== PIN1 (Peptidyl-prolyl cis-trans isomerase), Gallus gallus [A0A1D5PZU7] ==

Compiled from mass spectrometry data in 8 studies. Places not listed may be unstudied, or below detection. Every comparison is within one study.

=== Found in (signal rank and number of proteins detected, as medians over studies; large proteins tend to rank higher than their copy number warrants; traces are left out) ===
- skeletal muscle; rank 330 of 1000 (1 study)
- brain; rank 990 of 6300 (1 study)
- breast muscle; rank 550 of 1300 (1 study)
- chondrogenic micromass culture; rank 1500 of 5900 (1 study)
- DT40 cells; rank 1500 of 4100 (1 study)
- liver; rank 1400 of 3300 (2 studies, 680 to 2100)
- midbrain; rank 2800 of 5800 (1 study)

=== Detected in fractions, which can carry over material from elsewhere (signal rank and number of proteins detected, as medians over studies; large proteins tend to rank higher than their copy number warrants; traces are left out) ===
- DT40 cells, chromatin; rank 650 of 4200 (1 study)

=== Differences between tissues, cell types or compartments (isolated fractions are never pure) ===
- migrasomes (collagen) vs cell body, in Gallus gallus embryo cells: 1.4x lower (n=3)